STMN1, Stathmin in Macaca mulatta

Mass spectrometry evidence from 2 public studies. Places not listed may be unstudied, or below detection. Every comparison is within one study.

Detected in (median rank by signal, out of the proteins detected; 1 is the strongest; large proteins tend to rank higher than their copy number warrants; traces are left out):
entorhinal cortex: #130 of 1300 (1 study)
dorsolateral prefrontal cortex: #150 of 1100 (1 study)
primary visual cortex: #160 of 1200 (1 study)

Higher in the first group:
gestation day 110 vs day 85 — albumin-depleted amniotic fluid from pregnant rhesus macaques — 1.3× (n=7)